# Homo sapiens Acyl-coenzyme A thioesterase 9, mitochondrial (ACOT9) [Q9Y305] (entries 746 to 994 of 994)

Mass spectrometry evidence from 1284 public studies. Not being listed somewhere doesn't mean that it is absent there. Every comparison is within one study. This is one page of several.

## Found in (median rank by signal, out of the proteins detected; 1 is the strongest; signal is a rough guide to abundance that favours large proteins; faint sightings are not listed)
KG-1a cells	rank 4100 of 6000 (1 study)

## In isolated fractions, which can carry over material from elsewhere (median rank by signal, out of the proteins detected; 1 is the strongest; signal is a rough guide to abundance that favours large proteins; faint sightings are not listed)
LAPC-4 cells, extracellular vesicles	rank 200 of 5600 (1 study)
iPSC-derived cortical neurons, insoluble fraction	rank 200 of 3200 (1 study)
PC-3 cells, membranes	rank 280 of 4600 (1 study)
MDA-MB-231 cells, membranes	rank 310 of 4300 (1 study)
liver, mitochondria	rank 120 of 480 (1 study)
U2OS cells, mitochondria	rank 260 of 2100 (1 study)
N/TERT keratinocytes, cell surface	rank 300 of 2800 (1 study)
glioblastoma cells, mitochondria-associated membranes	rank 490 of 7500 (1 study)
fibroblasts, mitochondria	rank 300 of 2300 (1 study)
mammary epithelial cells, ribosomes	rank 190 of 880 (1 study)
angular gyrus, Sarkosyl-soluble fraction	rank 410 of 4000 (1 study)
K562 cells, mitochondria	rank 370 of 3100 (1 study)
SH-SY5Y cells, mitochondria	rank 400 of 3000 (1 study)
engineered vascular tissue, ECM-enriched extract (guanidine)	rank 680 of 7800 (1 study)
pancreatic stellate cells, cell surface	rank 330 of 1800 (1 study)
retinal pigment epithelium, mitochondria-enriched fraction	rank 520 of 4100 (1 study)
IMR-90 cells, soluble fraction	rank 680 of 7100 (1 study)
fibroblasts, organelles	rank 680 of 6700 (1 study)
MDA-MB-231 cells, nucleus	rank 580 of 4600 (1 study)
SHEP21N cells, membranes	rank 490 of 3200 (1 study)
MIA PaCa-2 cells, cell surface	rank 320 of 1300 (1 study)
HepG2 cells, mitochondria	rank 360 of 1700 (1 study)
angular gyrus, sarkosyl-insoluble fraction	rank 780 of 7500 (1 study)
HEK293T cells, mitochondria	rank 490 of 2800 (3 studies, 430 to 830)
fibroblasts, organelles (Homo sapiens with Murine respirovirus)	rank 770 of 6700 (1 study)
HAP1 cells, mitochondria	rank 500 of 2700 (1 study)
K562 cells, mitochondria soluble fraction	rank 450 of 2200 (1 study)
HEK293 cells, mitochondria	rank 550 of 3100 (6 studies, 98 to 1200)
umbilical vein endothelial cells, mitochondria (Homo sapiens with Acinetobacter baumannii)	rank 500 of 2600 (1 study)
kidney tubulointerstitium, cellular fraction	rank 440 of 2000 (1 study)
umbilical vein endothelial cells, mitochondria	rank 550 of 2900 (1 study)
glomerulus, cellular fraction	rank 490 of 2300 (1 study)
engineered vascular tissue, soluble extract	rank 920 of 8100 (1 study)
induced pluripotent stem cells, mitochondria-enriched membranes	rank 600 of 3300 (1 study)
HCT116 cells, mitochondria	rank 450 of 1900 (2 studies, 140 to 760)
U2OS cells, mitochondria-enriched membranes	rank 710 of 3900 (1 study)
cerebral cortex, synaptoneurosomes	rank 850 of 5400 (1 study)
trophectoderm stem cells, nanovesicles	rank 540 of 2100 (1 study)
RPMI 8226 cells, cell surface	rank 630 of 2900 (2 studies, 580 to 690)
fibroblasts, nucleus	rank 980 of 6600 (1 study)
adipocytes, mitochondria	rank 580 of 2000 (1 study)
U2OS cells, mitochondrial membranes	rank 780 of 3600 (1 study)
HCT116 cells, nucleus	rank 830 of 4100 (2 studies, 730 to 930)
AMO-1 cells, cell surface	rank 770 of 3400 (1 study)
fibroblasts, mitochondria-enriched membranes	rank 730 of 3100 (1 study)
16HBE14o- cells, microvesicles	rank 830 of 3800 (1 study)
fibroblasts, nucleus (Homo sapiens with Murine respirovirus)	rank 1100 of 6600 (1 study)
iPSC-derived cardiac fibroblast matrix, decellularized extracellular matrix	rank 1000 of 5700 (1 study)
metastatic melanoma tissue, extracellular vesicles	rank 1100 of 6000 (1 study)
HEK293 cells, polysome fractions 9-10	rank 760 of 2900 (1 study)
cerebral cortex, microvessels	rank 1200 of 6100 (1 study)
HEK293F cells, microsomes	rank 960 of 3500 (1 study)
kidney organoids, cellular fraction	rank 1100 of 4100 (1 study)
spinal cord, synaptoneurosomes	rank 1200 of 5500 (1 study)
foreskin fibroblasts, cytoplasm	rank 1300 of 5900 (1 study)

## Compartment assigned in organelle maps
mitochondrion	U2OS cells, NCI-H1975 cells, NCI-H2009 cells, Flp-In 293 cells, MRC-5 cells, fibroblasts, HEK293 cells, THP-1 cells, iNeurons, iPSC-CMs, A549 cells

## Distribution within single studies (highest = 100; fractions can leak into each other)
pleura cancer cell lines 100, thyroid cancer cells 92, soft tissue cancer cell lines 60, pancreas cancer cell lines 53, down to haematopoietic and lymphoid cancer cell lines 22
HCC1954 cells 100, BT-549 cells 97, HCC1937 cells 68, HCC70 cells 67, down to HCC1569 cells 37
MDA-MB-157 cells 100, SUM149PT cells 67, BT-20 cells 48, T47D cells 42, down to HCC1419 cells 30
MDA-MB-231 cells 100, BT-549 cells 69, HCC2157 cells 61, MDA-MB-468 cells 51, down to MDA-MB-453 cells 40
foreskin fibroblasts 100, induced pluripotent stem cells 50, embryoid bodies 40
RKO cells 100, induced pluripotent stem cells 85, HT-29 cells 50
ECRF24 cells 100, Caki-2 cells 91, A-498 cells 82, ACHN cells 51, down to Caki-1 cells 34
EBV B lymphoblastoid cells cell surface 100, BEL-1 cells cell surface 93, TOM-1 cells cell surface 88, SUP-B15 cells cell surface 53, down to REH cells cell surface 30
SET-2 cells 100, ME-1 cells 90, UT-7 cells 75, SD-1 cells 67, down to THP-1 cells 17
SK-MEL-3 cells 100, RPMI-7951 cells 95, A375 cells 59, SH-4 cells 57, down to G-361 cells 29
Kasumi-10 cells 100, ALL-PO cells 84, TALL-104 cells 83, COG-LL-355h cells 72, down to COG-LL-332h cells 14
KYSE-270 cells 100, SU.86.86 cells 93, TT cells 24, COR-L24 cells 13
foreskin fibroblasts 100, embryonic stem cells 99, 2102Ep cells 19
HUVEC 100, iPSC-derived endothelial cells 70, induced pluripotent stem cells 20
fractions of trophectoderm stem cells: nanovesicles 100, whole 68, extracellular vesicles 14
CAL-33 cells 100, SK-N-AS cells 64, HEK293T cells 31
RPE1 cells 100, HCT116 cells 91, U2OS cells 65, HEK293T cells 38
SNU-182 cells 100, PLC/PRF/5 cells 69, SNU-387 cells 53, PH5CH hepatocytes 35, down to HuH-1 cells 10
SK-MEL-147 cells 100, NCI-H1975 cells 97, A431 cells 92, NCI-H2030 cells 88, down to LPS141 cells 46
SW1990 cells 100, MIA PaCa-2 cells 58, PANC-1 cells 54, Panc 10.05 cells 51, down to HPAC cells 26
GAMG cells 100, A549 cells 59, LNCaP cells 47, HepG2 cells 27, down to Jurkat cells 1
SNU-182 cells 100, PLC/PRF/5 cells 69, SNU-387 cells 53, PH5CM-LTb1 cells 41, down to HuH-1 cells 10
JHOC-5 cells 100, KURAMOCHI cells 56, OVSAHO cells 55, SK-OV-3 cells 52, down to CaOV3 cells 21
gastric tumor tissue 100, gastric tumor stroma 67, gastric tumor tissue immune cells 47
fractions of neural stem cells: cytosol 100, whole 98, nucleus 41
K562 cells 100, MOLM-16 cells 94, NOMO-1 cells 13
fractions of HEK293T cells: whole 100, REEP5-positive ER membrane vesicles 52, microsomes 46
fractions of MDA-MB-231 cells: motile vesicles 100, blebbisomes 48, large extracellular vesicles 21, small extracellular vesicles 3

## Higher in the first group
human A375 melanoma cells | CR-1-31-B (10 nM, 36 h) vs DMSO | 1.5× (n=4)
cultured human bone marrow mesenchymal stem cells | ischemia vs 20% oxygen | 2× (n=3)
colon tissue of patients with metastatic colorectal cancer | primary colorectal carcinoma vs normal adjacent mucosa | 2.4× (n=4)
10-week cortical organoids differentiated from human induced pluripotent stem cells vs human induced pluripotent stem cells (UCLiOO017-A-1 line) | cortical organoids (IDMA medium) vs undifferentiated iPSCs | 2.4× (n=3)
10-week cortical organoids differentiated from human induced pluripotent stem cells vs human induced pluripotent stem cells (UCLiOO017-A-1 line) | cortical organoids (BrainPhys medium) vs undifferentiated iPSCs | 2.4× (n=3)
adipocytes differentiated in culture from stromal vascular fraction cells of human subcutaneous adipose tissue | rosiglitazone vs solvent control | 1.5× (n=7)
conditioned medium of human DiFi colorectal cancer cells | 3D bioreactor vs 2D plate culture, exomeres | quantified only in Exomere 3D (n=3)
human EW-7 Ewing sarcoma cells with doxycycline-inducible EWSR1-FLI1 shRNA | doxycycline-induced EWSR1-FLI1 knockdown vs untreated | 2× (n=3)
microdissected parenchymal regions of pancreas from pancreatic ductal adenocarcinoma patients | neoplastic parenchyma vs histologically healthy acinar parenchyma | 1.6× (n=9)
human HEK293 cells | MRPS27 knockout vs wild type | 2.5× (n=4)
human HEK293 cells | ATP5F1B knockout vs wild type | 1.7× (n=3)
human HEK293 wild-type cells | hypoxia (1% O2, 1 week) vs normoxia (21% O2) | 1.7× (n=3)
human induced pluripotent stem cells undergoing hepatogenic differentiation | day 12 of HC3X differentiation vs day 0 undifferentiated | 2.7× (n=4)
human induced pluripotent stem cells undergoing hepatogenic differentiation | day 20 of HC3X differentiation vs day 0 undifferentiated | 3.3× (n=4)
human HFFF-TERT fibroblasts, cell-surface glycoprotein enrichment | vaccinia virus infection (18 h) vs mock | 2.1× (n=2)
human HL-60 acute myeloid leukemia cells | venetoclax-azacitidine resistant subline vs parental | 1.8× (n=4)
human HL-60 clone 15 cells | sodium butyrate (0.5 mM, 5 days) vs undifferentiated | 1.7× (n=4)
human HL-60 clone 15 cells | sodium butyrate plus IL-5 (5 days) vs undifferentiated | 1.7× (n=4)
NP-40-insoluble fraction of human IMR90 lung fibroblasts | replicative senescent vs proliferative | 2× (n=4)
NP-40-insoluble fraction of human IMR90 lung fibroblasts | replicative senescent vs proliferative, both ATP-supplemented | 1.9× (n=4)
induced hepatocytes differentiated from human iPSCs in culture vs human induced pluripotent stem cells | induced hepatocytes vs iPSCs, both control | 2.8× (n=5)
human hiPSC-derived Ngn2-induced neurons vs human hiPSCs | Ngn2-induced neurons (18 days) vs hiPSCs | 1.7× (n=2)
human iPSC-derived NGN2-induced glial-free excitatory neurons (igNeurons) differentiated from iPSCs | 9 days of differentiation vs undifferentiated iPSCs | 1.7× (n=3)
human iPSC-derived NGN2-induced glial-free excitatory neurons (igNeurons) differentiated from iPSCs | day 40 neurons vs undifferentiated iPSCs | 3.6× (n=3)
human iPSC-derived cells carrying doxycycline-inducible NGN2, cultured feeder-free | day 7 of neuronal induction vs undifferentiated iPSCs | 2.1× (n=3)
human iPSC-derived cells carrying doxycycline-inducible NGN2, cultured feeder-free | day 14 of neuronal induction vs undifferentiated iPSCs | 2.6× (n=3)
human iPSC-derived cardiomyocytes | day 60 vs day 5 of maturation, wild type | 10× (n=3)
human iPSC-derived cardiomyocytes | day 60 vs day 5 of maturation, cTnC D65A mutant | 4.9× (n=3)
human iPSC-derived endothelial cells vs human induced pluripotent stem cells | iPSC-derived endothelial cells (day 21) vs undifferentiated iPSCs | 3.6× (n=3)
human induced pluripotent stem cells differentiated into keratinocytes in culture | day 17 of differentiation vs day 0 | 2.3× (n=5)
human NGN3-inducible iPSC-derived neurons (NGN3m line) differentiated in culture | day 5 vs day 0 of doxycycline-induced NGN3 differentiation | 2× (n=3)
human NGN3-inducible iPSC-derived neurons (NGN3m line) differentiated in culture | day 5 vs day 3 of doxycycline-induced NGN3 differentiation | 2.3× (n=3)
human Ff-I01 iPSCs differentiated into hepatocyte-like cells in 2D culture | day 13 of differentiation vs day 0 iPSCs | 1.7× (n=3)
human Ff-I01 iPSCs differentiated into hepatocyte-like cells in 2D culture | day 17 of differentiation vs day 0 iPSCs | 3.9× (n=2)
human Ff-I01 iPSCs differentiated into hepatocyte-like cells in 2D culture | day 21 of differentiation vs day 0 iPSCs | 3.2× (n=3)
human K562 cells with SNORD127 gene inactivated | PMA vs untreated, in SNORD127-inactivated cells | 1.7× (n=3)
human K562 cells with SNORD98 gene inactivated | PMA vs untreated, in SNORD98-inactivated cells | 1.6× (n=4)
human K562 cells with SNORD91A gene inactivated | PMA vs untreated, in SNORD91A-inactivated cells | 1.8× (n=4)
formalin-fixed paraffin-embedded kidney transplant biopsies from patients | polyomavirus BK nephropathy vs stable graft function control | quantified only in BK nephropathy (n=5, technical repeats)
immortalized human KM155C25 skeletal muscle satellite cells | differentiation day 2 (48 h) vs proliferating myoblasts (day -1) | 1.4× (n=3)
immortalized human KM155C25 skeletal muscle satellite cells | differentiation day 3 (72 h) vs proliferating myoblasts (day -1) | 1.4× (n=3)
immortalized human KM155C25 skeletal muscle satellite cells | differentiation day 4 (96 h) vs proliferating myoblasts (day -1) | 1.5× (n=3)
RIPA-soluble protein fraction of human liver tissue | severe alcohol-related hepatitis vs healthy liver | 2× (n=11)
RIPA-soluble protein fraction of human liver tissue | alcohol-related cirrhosis vs healthy liver | 1.8× (n=11)
RIPA-insoluble protein fraction of human liver tissue | severe alcohol-related hepatitis vs healthy liver | 2.6× (n=11)
human LNCaP cells grown in charcoal-stripped serum medium | 10 nM R1881 vs ethanol vehicle | 2.1× (n=3)
human LNCaP cells | compound T (48 h) vs DMSO | 1.6× (n=3)
human LUHMES cells differentiated towards neurons in culture | day 15 of differentiation vs day 0, wild type | 3× (n=3)
monocyte-derived myeloid cells from healthy human blood donors vs monocytes from healthy human blood donors | M1 macrophages vs monocytes | 2.2× (n=3)
human MCF10A cells | TGF-β1 (10 days) vs untreated | 1.8× (n=2)
human MDA-MB-231 breast cancer cells | palbociclib (7 days) vs DMSO, in serum-containing medium | 1.8× (n=2)
human MDA-MB-231 breast cancer cells | palbociclib (7 days) vs DMSO, serum-free medium for the last 24 h | 1.7× (n=3)
human MHH-ES-1 Ewing sarcoma cells with doxycycline-inducible EWSR1-FLI1 shRNA | doxycycline-induced EWSR1-FLI1 knockdown vs untreated | 2.2× (n=3)
surface proteins of human monocyte-derived macrophages differentiated in culture from CD14+ blood monocytes | interferon gamma (M1 polarisation) vs M-CSF-only control | 2.3× (n=2)
formalin-fixed paraffin-embedded pancreas tissue from people | pancreatic ductal adenocarcinoma vs normal | 1.6× (n=9)
pancreatic cells differentiated in vitro from human embryonic stem cell line HUES8 | day 59 duct-like organoids vs day 13 pancreatic progenitors | 1.6× (n=3)
human PaTu-8902 pancreatic cancer cells | 500 nM brequinar (7 days) vs DMSO | 2× (n=3)
human PaTu-8902 pancreatic cancer cells | 5 uM brequinar (7 days) vs DMSO | 2× (n=3)
human ReNcell neural stem cells differentiated into neurons | day 18 vs day 0 of neuronal induction, 2D culture | 1.6× (n=2)
human ReNcell neural stem cells differentiated into neurons | day 8 vs day 0 of neuronal induction, 3D culture | 1.4× (n=2)
human ReNcell neural stem cells differentiated into neurons | day 18 vs day 0 of neuronal induction, 3D culture | 1.5× (n=2)
human SH-SY5Y neuroblastoma cells | retinoic acid (7 days) vs vehicle | 1.6× (n=3)
human SH-SY5Y neuroblastoma cells | FT671 vs DMSO, undifferentiated | 1.7× (n=3)
human SH-SY5Y neuroblastoma cells | retinoic acid in 10% FBS for 6 days vs undifferentiated | 1.8× (n=3)
human SH-SY5Y neuroblastoma cells | retinoic acid then retinoic acid plus TPA in 10% FBS for 6 days vs undifferentiated | 1.6× (n=3)
human SH-SY5Y neuroblastoma cells | differentiation for 10 days vs undifferentiated, wild type | 2× (n=3)
sputum of adults and adolescents | primary ciliary dyskinesia vs cystic fibrosis before therapy | 1.6× (n=29)
human SW1222 colorectal cancer cells | acidic pH 6.4 vs pH 7.4, both in hypoxia | 1.5× (n=3)
human SW620 colorectal cancer cells | oxaliplatin vs untreated, both with scramble siRNA | 5.4× (n=3)
human SW620 colorectal cancer cells | oxaliplatin vs untreated, both with OGT knockdown | 3.4× (n=3)
syncytiotrophoblasts differentiated in culture from human trophoblast stem cells | BAP1 overexpression vs control, after syncytiotrophoblast differentiation | 1.5× (n=3)
intact dorsal forebrain-enriched telencephalic organoids grown from human H9 embryonic stem cells | day 60 vs day 40 | 1.4× (n=3)
undifferentiated human THP-1 monocytic cells | 20 nm ammonium gold nanoparticles (15 µg/mL, 24 h) vs untreated | 1.8× (n=3)
human THP-1 cells | Semliki Forest virus infection vs mock | 1.6× (n=4)
PMA-differentiated human THP-1 macrophages | MVA infection (12 h) vs mock-infected (12 h) | 1.4× (n=2)
PMA-differentiated human THP-1 macrophages | MVA infection with cytosine arabinoside (12 h) vs mock-infected (12 h) | 1.4× (n=2)
PMA-differentiated human THP-1 macrophages vs human THP-1 cells | PMA-differentiated M0 macrophages vs undifferentiated THP-1 monocytes | 2.3× (n=3)

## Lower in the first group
human 22Rv1 prostate cancer cells vs human RWPE-1 benign prostate epithelial cells | 22Rv1 prostate cancer cells vs benign RWPE-1 cells, both in MEM | quantified only in RWPE-1 MEM (n=3)
primary B cells isolated from human peripheral blood and cultured | EBV infection (4 days) vs uninfected | 1.6× (n=3)
primary B cells isolated from human peripheral blood and cultured | EBV infection (7 days) vs uninfected | 1.7× (n=3)
primary B cells isolated from human peripheral blood and cultured | EBV infection (14 days) vs uninfected | 1.6× (n=3)
human BxPC-3 pancreatic ductal adenocarcinoma cells | RS-35d (20 µM, 24 h) vs DMSO vehicle | 1.9× (n=3)
human cerebral organoids derived from stem cells | day 70 vs day 0 of differentiation | 1.3× (n=4)
human HCT116 colorectal cancer cells | BRG1 knockout after 8 months vs early time point | 1.3× (n=2)
human HEK293T cells | ATP5PD knockout vs wild type | 1.7× (n=3)
immature hepatocytes (day 16 of differentiation) derived from human embryonic stem cells | HNF4A DNA-binding domain deletion vs wild type, at day 16 | 2.5× (n=4)
human HT-1080 cells | PSTK knockout vs wild type | 1.5× (n=5)
human HT-1080 cells | PSTK knockout vs wild type, both treated with BSO | 1.5× (n=5)
proliferative early-passage human IMR90 lung fibroblasts | hydrogen peroxide (2 h, lysed 24 h later) vs untreated | 1.5× (n=3)
H9 human embryonic stem cells differentiating into induced neurons by NGN2 induction | day 2 vs day 0 of neuronal differentiation | 1.3× (n=2)
H9 human embryonic stem cells differentiating into induced neurons by NGN2 induction | day 4 vs day 0 of neuronal differentiation | 1.3× (n=2)
human induced pluripotent stem cells 201B7 vs human dermal fibroblasts HDF1388 in culture | iPSC 201B7 vs parental dermal fibroblasts | quantified only in Fibroblasts (n=3)
human K029A melanoma cells | chronic BRAF-inhibitor resistant vs parental, both DMSO-treated | 1.4× (n=3)
lysosomes isolated by Lyso-IP from human K562 CRISPRi cells (total lysosomal extract) | MYLIP knockdown vs non-targeting control | 1.4× (n=3)
early-stage non-small cell lung cancer tumours | large cell neuroendocrine carcinoma vs adenocarcinoma | 1.3× (n=10)
human MDA-MB-231 triple-negative breast cancer cells | TR-57 (150 nM, 48 h) vs DMSO vehicle | 3.5× (n=11)
WHO grade I meningioma tumour tissue from patients | formalin-fixed paraffin-embedded vs fresh frozen preservation | 1.7× (n=8)
monocyte-derived myeloid cells from healthy human blood donors | CAF-induced MDSC vs immature dendritic cells | 1.7× (n=3)
3D neural stem cell spheroids derived from human SBAD2 iPSCs by neural induction vs human SBAD2 induced pluripotent stem cells | day 21 neural stem cells vs day 0 iPSCs | quantified only in hiPSC D0 (n=5)
human induced pluripotent stem cell-derived retinal pigment epithelium monolayers | 48 h after enzymatic dissociation vs undissociated monolayer | 1.3× (n=3)
sonicate fluid from arthroplasty components removed at revision surgery from people | periprosthetic joint infection vs non-infectious arthroplasty failure | 4.3× (n=24)
human thymus tissue | type B3 thymoma vs type A thymoma | 2.8× (n=5)

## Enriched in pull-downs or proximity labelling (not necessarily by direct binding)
anti-HA pull-downs from human A549 cells expressing HA-tagged viral proteins | HA-SARS-CoV ORF9b pull-down vs control pull-down | 3× (n=4)
immunoprecipitates from human chronic lymphocytic leukemia cells vs immunoprecipitates from human B-cell lysates | TCL1A antibody pull-down vs IgG isotype control | 2.3× (n=3)
GFP pull-downs from human cells | full-length MKLP2-GFP pull-down vs GFP alone | quantified only in MKLP2 full-length (n=3)
Sid-bait resin pull-downs from human cultured cells | Sid bait pull-down vs resin without bait, untreated cells | quantified only in untreated, Sid (n=3)
Sid-bait resin pull-downs from human cultured cells | Sid bait pull-down vs resin without bait, monensin-treated cells | quantified only in monensin, Sid (n=3)
streptavidin bead pull-downs from lysates of differentiated human KM571 muscle cells | tcDNA TSB-C1 pull-down vs beads alone | 6.4× (n=3)
streptavidin bead pull-downs from lysates of differentiated human KM571 muscle cells | tcDNA TSB-T3 pull-down vs beads alone | 4.3× (n=3)
BioID streptavidin pull-downs of BirA*-GR from human Flp-In T-REx 293 cells vs streptavidin pull-downs of BirA* control from human Flp-In T-REx 293 cells | BirA*-GR pull-down vs BirA* alone, both vehicle-treated | 3.3× (n=2)
biotinylated DNA pull-downs from nuclear extracts of human glioblastoma stem cells | IQGAP3 promoter region 1 DNA pull-down vs control pull-down | 15× (n=2)
biotinylated DNA pull-downs from nuclear extracts of human glioblastoma stem cells | IQGAP3 promoter region 2 DNA pull-down vs control pull-down | 33× (n=2)
anti-ARID1A co-immunoprecipitations from human HBLAK urothelial cells | ARID1A antibody pull-down vs IgG control | 5.4× (n=3)
streptavidin pull-downs of biotinylated proteins from human HCT116 cells expressing endogenous miniTurbo fusions | TOM20-miniTurbo BioID vs CPT1A-miniTurbo BioID control | 5.2× (n=2)
GFP-Trap pull-downs from human HEK-293 T-REx Flp-In cells | GFP-METTL9 pull-down vs GFP alone | 3.2× (n=3)
StrepTactin pull-downs from human HEK293 Flp-In T-REx cells | wild-type FUBI-eS30-StHA pull-down vs HASt-GFP pull-down | quantified only in FUBI-eS30 WT (n=3)
StrepTactin pull-downs from human HEK293 Flp-In T-REx cells | G73,74A FUBI-eS30-StHA pull-down vs HASt-GFP pull-down | quantified only in G73,74A mutant (n=3)
StrepTactin pull-downs from human HEK293 Flp-In T-REx cells | G74V FUBI-eS30-StHA pull-down vs HASt-GFP pull-down | quantified only in G74V mutant (n=3)
streptavidin pull-downs of biotin-labelled proteins from human HEK293 cells expressing mitochondrial matrix-targeted APEX2 | MTS-APEX2 labelling pull-down vs negative control | 10× (n=3)
endogenous immunoprecipitations from human HEK293T cells | ASH2L IP vs IgG control IP | quantified only in ASH2L IP (n=3)
anti-FLAG pull-downs from human HEK293T cells | FLAG-SCRIB pull-down vs control pull-down | 9.7× (n=9)
streptavidin pull-downs from human HEK293T cells transiently expressing BirA* fusion proteins | HDAC1-BirA* pull-down vs BirA*-NLS | quantified only in HDAC1 bait (n=3)
streptavidin pull-downs from human HEK293T cells transiently expressing BirA* fusion proteins | BirA*-PHF21A pull-down vs BirA*-NLS | quantified only in PHF21A bait (n=3)
Strep-Tactin pull-downs from human HEK293T whole cell extract | Strep-tagged ubiquitin pull-down vs empty beads | 26× (n=3)
streptavidin pull-downs of APEX2-biotinylated proteins from human HEK293T cells | lysosomal APEX2 (LAMP1) vs cytosolic APEX2 (NES) | 2.5× (n=3)
Strep-Tactin pull-downs from human HEK293T cells | AKAP2 pull-down vs empty vector pull-down | 4.3× (n=3)
streptavidin pull-downs of biotinylated proteins from human HEK293 T-REx cells expressing miniTurboID-V5 | PRICKLE2 miniTurboID vs miniTurboID alone | 3.8× (n=5)
streptavidin pull-downs of biotinylated proteins from human HEK293 T-REx cells expressing miniTurboID-V5 | PRICKLE3 miniTurboID vs miniTurboID alone | 3.4× (n=5)
lysates of interferon-treated, differentiated HBV-replicating HepG2H1.3 cells, pulled down with streptavidin beads | single-stranded DNA oligomer 033 pull-down vs beads only | 5.2× (n=4)
streptavidin pull-downs of biotinylated proteins from human MRC-5/hTERT lung fibroblasts expressing TurboID fusions | STAT1-TurboID vs TurboID-GFP, no IFN-α2 | 3.1× (n=3)
streptavidin pull-downs of biotinylated proteins from human MRC-5/hTERT lung fibroblasts expressing TurboID fusions | STAT1-TurboID vs TurboID-GFP, both with IFN-α2 for 20 min | 2.1× (n=3)
anti-HA pull-downs from human SH-SY5Y cells stably expressing HA-FLAG-tagged proteins | HA-FLAG-CCNF pull-down vs HA-FLAG-TBC1D7 pull-down | 39× (n=3)

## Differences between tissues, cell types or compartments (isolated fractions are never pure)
Homo sapiens | embryonal carcinoma cells vs foreskin fibroblasts | 5× lower (n=3)
Homo sapiens A549 cells | late vs early endosomes, infected without amphotericin B | 1.7× higher (n=3)
extracellular vesicles isolated by density gradient from postmortem brain tissue of individuals with Alzheimer's disease | density fraction 7 (mitochondria-enriched EVs) vs fraction 4 (endo-lysosomal-enriched EVs) | 2.7× higher (n=8)
extracellular vesicles isolated by density gradient from postmortem brain tissue of individuals with Alzheimer's disease | density fraction 8 vs fraction 1 | 4.4× higher (n=5)
archival FFPE triple-negative breast cancer tissue, laser-microdissected cellular neighborhoods | immune-enriched vs tumor-enriched cellular neighborhood | 10× higher (n=4)
Homo sapiens CD4+ T cells | membrane/organelle fraction vs cytosol, resting cells | 4.4× higher (n=3)
cortical brain tissue of healthy adult humans | isolated cerebral vessels vs bulk cortical tissue | 2× higher (n=4)
conditioned medium of human DiFi colorectal cancer cells | exomeres vs extracellular vesicle pellet, 3D culture | 11× higher (n=3)
laser-microdissected epithelial cells from human fallopian tube lesions and high-grade serous carcinoma | FOXJ1-positive vs FOXJ1-negative epithelium | 1.6× higher (n=25)
Homo sapiens | fibroblasts vs embryonic stem cells | 1.8× higher (n=3)
Homo sapiens | fibroblasts vs iPSCs | 2× higher (n=3)
Homo sapiens | foreskin fibroblasts vs H9 embryonic stem cells | 1.4× higher (n=3)
Homo sapiens foreskin fibroblasts | nuclear vs cytoplasmic fraction, mock-infected | 5× lower (n=3)
Homo sapiens | HCT116 vs HCT15 cells, both with BSA vehicle | 1.6× higher (n=6)
human HEK293T cells expressing cleavable epitope-tagged REEP5 | microsomes vs cell lysate | 2.2× lower (n=3)
Homo sapiens | HepG2 cells vs PH5CH hepatocytes | 1.7× lower (n=3)
Homo sapiens | HT-29 cells vs iPSCs | 1.7× lower (n=3)
Homo sapiens | HUVECs vs iPSCs | 4.9× higher (n=3)
Homo sapiens | KURAMOCHI vs NIHOVCAR3 cells | 1.6× higher (n=6)
Homo sapiens | KURAMOCHI vs CAOV3 cells | 2.6× higher (n=6)
laser-microdissected formalin-fixed paraffin-embedded lung sections from people with idiopathic pulmonary fibrosis | blood vessels vs alveoli | 38× higher (n=3)
extracellular vesicles from human MDA-MB-231 breast cancer cells | MoVes vs small EVs | 31× higher (n=3)
human neural stem cells | nucleus vs whole cell input | 2.5× lower (n=4)
human neural stem cells | nucleus vs cytosol | 2.4× lower (n=4)
Homo sapiens | islets vs exocrine tissue, non-pregnant | 1.9× lower (n=6)
Homo sapiens | regulatory T cells vs conventional CD4+ T cells | 2× higher (n=3)
Homo sapiens cell surface | RS4;11 B-ALL cells vs EBV B lymphoblastoid cells | 2.2× lower (n=3)
Homo sapiens | SCC-25 cells vs HSC-6 cells | 4.1× higher (n=3)
Homo sapiens trophectoderm stem cells | extracellular vesicles vs whole cell lysate | 4.5× lower (n=6)
laser-microdissected formalin-fixed post-mortem human brain tissue | white matter vs cortex in control brain | 2.8× lower (n=3)

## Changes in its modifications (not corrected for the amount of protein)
K103 acetylation (Q9Y305): human HAP1 cells | HDAC3 knockout with catalytically inactive HDAC3 vs wild type | 1.5× higher (n=3)
S223 phosphorylation (Q9Y305): human ML-1 cells | 10% serum (10 min) vs untreated | 2.9× lower (n=4)